Caenorhabditis elegans C-type LECtin (hrg-11.3) [G5ECR0]

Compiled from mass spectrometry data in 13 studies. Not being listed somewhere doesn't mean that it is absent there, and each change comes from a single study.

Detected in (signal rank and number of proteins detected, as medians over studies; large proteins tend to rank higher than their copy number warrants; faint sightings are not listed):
* whole animal [no. 440 of 4700 (2 studies, 360 to 520)]
* L4 larva [no. 300 of 1700 (1 study)]
* whole body [no. 380 of 1200 (5 studies, 250 to 900)]
* whole organism [no. 660 of 3500 (3 studies, 530 to 740)]
* whole worm [no. 690 of 1400 (1 study)]

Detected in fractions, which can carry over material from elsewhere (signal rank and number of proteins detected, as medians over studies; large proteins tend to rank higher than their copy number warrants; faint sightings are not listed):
* whole animal, insoluble fraction [no. 520 of 3900 (1 study)]

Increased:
* day 6 vs day 0, wild type [insoluble protein aggregates from Caenorhabditis elegans]: 2.6-fold (n=3)

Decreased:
* tent-5(tm3504) mutant vs wild type [whole L4 larvae of Caenorhabditis elegans]: 3.9-fold (n=8)
* Pseudomonas aeruginosa PA14 infection vs E. coli OP50 in wild-type worms [whole adult Caenorhabditis elegans wild-type N2 worms]: 5.1-fold (n=5)
* Pseudomonas aeruginosa PA14 infection vs E. coli OP50 in npr-8 mutant worms [whole adult Caenorhabditis elegans npr-8 mutant worms]: 6.8-fold (n=5)